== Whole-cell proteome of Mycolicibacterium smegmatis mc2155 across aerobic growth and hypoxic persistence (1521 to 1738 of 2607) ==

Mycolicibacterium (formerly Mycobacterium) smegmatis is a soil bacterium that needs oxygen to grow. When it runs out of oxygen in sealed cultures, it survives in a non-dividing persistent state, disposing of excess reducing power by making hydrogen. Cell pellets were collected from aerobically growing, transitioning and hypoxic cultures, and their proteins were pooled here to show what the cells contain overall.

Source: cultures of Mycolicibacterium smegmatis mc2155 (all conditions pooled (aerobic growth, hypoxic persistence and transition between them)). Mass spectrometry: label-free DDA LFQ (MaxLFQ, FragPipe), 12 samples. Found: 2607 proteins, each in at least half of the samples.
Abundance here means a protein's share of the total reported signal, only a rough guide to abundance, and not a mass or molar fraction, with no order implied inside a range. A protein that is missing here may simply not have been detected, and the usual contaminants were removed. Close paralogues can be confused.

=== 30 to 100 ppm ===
symbol	accession	name
ahpD	Q50441	Alkyl hydroperoxide reductase AhpD
aroK	A0QPM8	Gluconokinase
aspA	A0QT16	Aspartate ammonia-lyase
cdd	A0QT11	Cytidine deaminase
cobO	A0QVL5	Cob(I)alamin adenosyltransferase
cobQ	A0QVI7	Cobyric acid synthase
cydD	A0QXA6	ABC transporter, CydDC cysteine exporter (CydDC-E) family protein, permease/ATP-binding protein CydD
dxr	A0QVH7	1-deoxy-D-xylulose 5-phosphate reductoisomerase
ehuA	A0R376	Ectoine/hydroxyectoine ABC transporter, ATP-binding protein
fadD19	A0R4Q2	Medium/long-chain-fatty-acid--CoA/3-oxocholest-4-en-26-oate--CoA ligase
gabT	A0QWJ0	4-aminobutyrate transaminase
glgX	A0QX62	Glycogen debranching enzyme GlgX
gmk	A0QWS9	Guanylate kinase
hemA	A0QR17	Glutamyl-tRNA reductase
hflX	A0QVY1	GTPase HflX
hutI	A0QRN6	Imidazolonepropionase
impA	A0QX86	Inositol-1-monophosphatase ImpA
kstR	A0R528	HTH-type transcriptional repressor KstR
lepA	A0R0Y9	Elongation factor 4
lepB	A0QV43	Signal peptidase I
lipB	A0R074	Octanoyltransferase
malQ	A0QYI8	4-alpha-glucanotransferase
map	A0QSH9	Methionine aminopeptidase
mfs	A0QWU7	Triacylglyceride transporter MSMEG_3069/MSMEI_2992
moaC	A0R448	Cyclic pyranopterin monophosphate synthase
mprB	A0R3I7	Signal transduction histidine-protein kinase/phosphatase MprB
MSMEG_0071	A0QNK1	EspA_EspE domain-containing protein
MSMEG_0076	A0QNK4	Antigen MTB48
MSMEG_0098	A0QNM6	Methyltransferase
MSMEG_0203	A0QNY0	IS1096, tnpR protein
MSMEG_0227	A0QP04	Transcriptional regulator, TetR family protein
MSMEG_0243	A0QP20	MHB domain-containing protein
MSMEG_0261	A0QP38	p40 protein
MSMEG_0268	A0QP45	Transcriptional regulator, GntR family protein
MSMEG_0337	A0QPB2	Exopolyphosphatase
MSMEG_0361	A0QPD6	Glycosyl hydrolase family protein 3
MSMEG_0366	A0QPE1	Lipoprotein
MSMEG_0391	A0QPG6	Rmt3 protein
MSMEG_0392	A0QPG7	Putative glycosyl transferase
MSMEG_0418	A0QPJ3	Succinate dehydrogenase flavoprotein subunit
MSMEG_0454	A0QPM9	GntR-family protein transcriptional regulator
MSMEG_0549	A0QPX2	ABC transporter, permease protein
MSMEG_0580	A0QQ02	Acyl-CoA thioesterase
MSMEG_0593	A0QQ16	LUD_dom domain-containing protein
MSMEG_0605	A0QQ28	Alpha/beta hydrolase
MSMEG_0608	A0QQ30	Glyoxalase family protein
MSMEG_0672	A0QQ93	GAF domain-containing protein
MSMEG_0679	A0QQ99	FHA domain-containing protein
MSMEG_0737	A0QQF5	Dehydrogenase
MSMEG_0743	A0QQG1	Xanthine dehydrogenase
MSMEG_0763	A0QQI1	Antibiotic transporter
MSMEG_0787	A0QQK4	Bacterial extracellular solute-binding protein, family protein 3
MSMEG_0830	A0QQP7	Acetyltransferase, gnat family protein
MSMEG_0838	A0QQQ4	AsnC-family protein transcriptional regulator
MSMEG_0843	A0QQQ8	Multisubunit Na+/H+ antiporter, G subunit
MSMEG_0895	A0QQW0	Bacterial regulatory protein, GntR family protein
MSMEG_0898	A0QQW3	Tagatose-1,6-bisphosphate aldolase GatY
MSMEG_0923	A0QQY8	DUF2993 domain-containing protein
MSMEG_0985	A0QR49	Sugar transporter family protein
MSMEG_1006	A0QR69	Aminoglycoside phosphotransferase
MSMEG_1055	A0QRB4	Hexapeptide transferase family protein
MSMEG_1062	A0QRC0	O-succinylbenzoic acid--CoA ligase
MSMEG_1098	A0QRF5	Acyl-CoA synthase
MSMEG_1226	A0QRT0	Sulfatase-modifying factor 1
MSMEG_1252	A0QRV5	DNA helicase
MSMEG_1379	A0QS77	DAO domain-containing protein
MSMEG_1397	A0QS95	Transcriptional regulator, TetR family protein
MSMEG_1414	A0QSA9	Amidinotransferase
MSMEG_1517	A0QSL1	Spfh domain/band 7 family protein, putative
MSMEG_1649	A0QSY8	FAD dependent oxidoreductase
MSMEG_1666	A0QT05	RNA polymerase sigma-70 factor
MSMEG_1708	A0QT46	Ribose operon repressor, putative
MSMEG_1764	A0QT98	L-lysine 6-transaminase
MSMEG_1842	A0QTH4	Transcriptional regulator, TetR family protein
MSMEG_1926	A0QTQ4	Phosphoglycerate mutase family protein
MSMEG_1980	A0QTV6	Monooxygenase
MSMEG_1991	A0QTW7	Isovaleryl-CoA dehydrogenase
MSMEG_1993	A0QTW9	Enoyl-CoA hydratase 2
MSMEG_2032	A0QU06	Pyridoxal phosphate homeostasis protein
MSMEG_2066	A0QU39	SnoaL-like domain-containing protein
MSMEG_2090	A0QU62	Cell division protein FtsX
MSMEG_2112	A0QU82	Secreted protein
MSMEG_2173	A0QUD9	GntR-family protein transcriptional regulator
MSMEG_2248	A0QUL3	Two-component system sensor kinase
MSMEG_2264	A0QUM8	Peptidase M52, hydrogen uptake protein
MSMEG_2357	A0QUW2	Cysteine desulfurase
MSMEG_2361	A0QUW6	Phosphoribosylglycinamide formyltransferase
MSMEG_2434	A0QV36	SnoaL-like domain-containing protein
MSMEG_2467	A0QV69	Transketolase, central region
MSMEG_2535	A0QVD4	Dehydrogenase/reductase SDR family protein member 10
MSMEG_2596	A0QVJ5	Peptidase C26
MSMEG_2606	A0QVK5	ArsR-family protein transcriptional regulator
MSMEG_2615	A0QVL4	Chelatase
MSMEG_2681	A0QVS8	Proline imino-peptidase
MSMEG_2728	A0QVX4	Glutamate transport ATP-binding protein GluA
MSMEG_2766	A0QW09	DUF3710 domain-containing protein
MSMEG_2772	A0QW15	Amino acid permease
MSMEG_2773	A0QW16	Putative RNA methyltransferase
MSMEG_2774	A0QW17	Diguanylate cyclase (Ggdef) domain protein
MSMEG_2919	A0QWF0	2-dehydropantoate 2-reductase
MSMEG_2941	A0QWH2	NAD dependent epimerase/dehydratase family protein
MSMEG_2989	A0QWL9	LacI family protein transcriptional regulator
MSMEG_2999	A0QWM9	Conserved protein
MSMEG_3095	A0QWX3	D-ribose-binding periplasmic protein
MSMEG_3119	A0QWZ6	ABC transporter, ATP-binding subunit
MSMEG_3126	A0QX03	SUF system FeS assembly protein, NifU family protein
MSMEG_3154	A0QX31	Membrane protein implicated in regulation of membrane protease activity
MSMEG_3218	A0QX94	Trp region conserved hypothetical membrane protein
MSMEG_3226	A0QXA2	Glutamate synthase, NADH/nadph, small subunit
MSMEG_3233	A0QXA8	Cytochrome D ubiquinol oxidase subunit 1
MSMEG_3237	A0QXB2	ATP-binding protein
MSMEG_3251	A0QXC4	Branched-chain amino acid ABC transporter ATP-binding protein
MSMEG_3254	A0QXC7	RDD family protein, putative
MSMEG_3264	A0QXD7	Transcriptional regulator
MSMEG_3285	A0QXF8	3-isopropylmalate dehydrogenase
MSMEG_3437	A0QXV3	Putative esterase family protein
MSMEG_3493	A0QY09	Putative secreted protein
MSMEG_3508	A0QY24	Hydrolase, alpha/beta hydrolase fold family protein
MSMEG_3515	A0QY31	3-alpha-(Or 20-beta)-hydroxysteroid dehydrogenase
MSMEG_3538	A0QY53	Cyclopropane-fatty-acyl-phospholipid synthase 1
MSMEG_3551	A0QY66	Linalool 8-monooxygenase
MSMEG_3665	A0QYI0	TrkA domain protein
MSMEG_3795	A0QYV0	Recombinase RecA
MSMEG_3807	A0QYW2	TetR-type regulator
MSMEG_3837	A0QYZ1	ThrE domain-containing protein
MSMEG_3838	A0QYZ0	Integral membrane protein
MSMEG_3844	A0QYZ7	Lipid-transfer protein
MSMEG_3848	A0QZ01	Carboxylic ester hydrolase
MSMEG_3885	A0QZ38	DEAD/DEAH box helicase
MSMEG_3905	A0QZ57	DUF503 domain-containing protein
MSMEG_3917	A0QZ68	RES domain-containing protein
MSMEG_3927	A0QZ78	Peptidase M52, hydrogen uptake protein
MSMEG_4079	A0QZM4	Putative hydrolase
MSMEG_4117	A0QZR1	2-deoxy-D-gluconate 3-dehydrogenase
MSMEG_4125	A0QZR9	Oxidoreductase, short chain dehydrogenase/reductase family protein
MSMEG_4191	A0QZY2	Phosphatidylinositol kinase
MSMEG_4215	A0R004	Phosphoribosyltransferase
MSMEG_4295	A0R084	Hydrolase, alpha/beta fold family protein
MSMEG_4300	A0R089	Transcription regulator AmtR
MSMEG_4311	A0R099	SURF1-like protein
MSMEG_4349	A0R0D6	Conserved hypothetical proline rich protein
MSMEG_4358	A0R0E5	D-beta-hydroxybutyrate dehydrogenase
MSMEG_4473	A0R0Q8	Integral membrane protein
MSMEG_4492	A0R0S6	Amidase
MSMEG_4653	A0R178	AP endonuclease, family protein 2 superfamily protein
MSMEG_4659	A0R184	GntR-family protein transcriptional regulator
MSMEG_4681	A0R1A4	DUF1542 domain-containing protein
MSMEG_4683	A0R1A6	DNA-(apurinic or apyrimidinic site) lyase
MSMEG_4696	A0R1B9	Alpha-amylase family protein
MSMEG_4716	A0R1D8	Biotin carboxylase
MSMEG_4739	A0R1G0	Methyltransferase
MSMEG_4834	A0R1Q2	L-carnitine dehydratase/bile acid-inducible protein F
MSMEG_4912	A0R1X9	Putative helicase
MSMEG_4974	A0R237	Rrf2 family protein (Putative transcriptional regulator)
MSMEG_4995	A0R258	Oligopeptide transport system permease protein AppB
MSMEG_5029	A0R293	Alkanal monooxygenase alpha chain
MSMEG_5068	A0R2D0	Iron-sulfur cluster carrier protein
MSMEG_5155	A0R2L3	Nitroreductase
MSMEG_5164	A0R2M2	Zinc-type alcohol dehydrogenase-like protein
MSMEG_5196	A0R2Q4	Fasciclin domain protein
MSMEG_5241	A0R2U9	GAF family protein
MSMEG_5429	A0R3D0	LpqT protein
MSMEG_5568	A0R3R5	Clavaldehyde dehydrogenase
MSMEG_5576	A0R3S3	D-mannonate oxidoreductase
MSMEG_5594	A0R3U1	Ferredoxin-dependent glutamate synthase
MSMEG_5694	A0R439	DUF2771 domain-containing protein
MSMEG_5753	A0R497	Serine/threonine specific protein phosphatase
MSMEG_5795	A0R4D5	4-amino-4-deoxychorismate lyase
MSMEG_5854	A0R4J3	Transcriptional regulator, TetR family protein
MSMEG_5884	A0R4M2	3-hydroxyisobutyrate dehydrogenase family protein
MSMEG_5895	A0R4N3	Virulence factor mce family protein
MSMEG_5920	A0R4Q8	FMN-dependent monooxygenase
MSMEG_5922	A0R4R0	Lipid-transfer protein
MSMEG_5927	A0R4R4	Cytochrome C
MSMEG_5930	A0R4R8	Sulfotransferase
MSMEG_5932	A0R4S0	DUF1214 domain-containing protein
MSMEG_5940	A0R4S8	2-keto-4-pentenoate hydratase
MSMEG_5943	A0R4T0	Enoyl-CoA hydratase 2
MSMEG_6032	A0R517	Transcriptional regulator, TetR family protein
MSMEG_6041	A0R527	Putative acyl-CoA dehydrogenase
MSMEG_6062	A0R546	Fe uptake system permease
MSMEG_6160	A0R5E2	ATP-dependent rna helicase, dead/deah box family protein
MSMEG_6196	A0R5H8	Gaba permease
MSMEG_6197	A0R5H9	Diaminopimelate decarboxylase
MSMEG_6234	A0R5L5	CBS domain pair protein
MSMEG_6242	A0R5M3	Alcohol dehydrogenase, iron-containing
MSMEG_6251	A0R5N2	PknH_C domain-containing protein
MSMEG_6292	A0R5S2	Transcription elongation factor GreA
MSMEG_6401	A0R626	Decaprenyl-phosphate phosphoribosyltransferase
MSMEG_6407	A0R632	Cof-like hydrolase
MSMEG_6484	A0R6A9	Glycosyl transferase
MSMEG_6584	A0R6K8	Acyl-CoA dehydrogenase
MSMEG_6602	A0R6M5	Oxidoreductase
MSMEG_6628	A0R6P9	Transcriptional regulator, TetR family protein
MSMEG_6643	A0R6R5	DNA-binding protein
MSMEG_6757	A0R727	Glycerol operon regulatory protein
MSMEG_6802	A0R771	ABC transporter ATP-binding protein
MSMEG_6863	A0R7C9	Class II aldolase/adducin domain protein
MSMEG_6914	A0R7H3	Glycogen debranching protein
MSMEG_6916	A0R7H4	Short chain dehydrogenase
MSMEG_6923	A0R7I0	TIGR03084 family protein
MSMEG_6928	A0R7I4	Secreted protein
MSMEG_6939	A0R7J4	Soj family protein
mtf2	Q9RMN9	Fatty-acid O-methyltransferase
pcaC	A0QQX0	4-carboxymuconolactone decarboxylase domain protein
pdxT	A0QWH0	Pyridoxal 5'-phosphate synthase subunit PdxT
phoH2	A0R2V5	Protein PhoH2
pimA	A0QWG6	Phosphatidyl-myo-inositol mannosyltransferase
pimB	A0R043	GDP-mannose-dependent alpha-(1-6)-phosphatidylinositol monomannoside mannosyltransferase
pta	A0QQK0	Phosphate acetyltransferase
rdgB	A0R1W7	dITP/XTP pyrophosphatase
rocD	A0QSA8	Ornithine aminotransferase
ruvB	A0QWH6	Holliday junction branch migration complex subunit RuvB
secD	A0QWJ2	Protein translocase subunit SecD
tgt	A0R5U3	Queuine tRNA-ribosyltransferase
thrB	A0R219	Homoserine kinase
uppS	A0R0S4	Decaprenyl diphosphate synthase
ybeY	A0R0T0	Endoribonuclease YbeY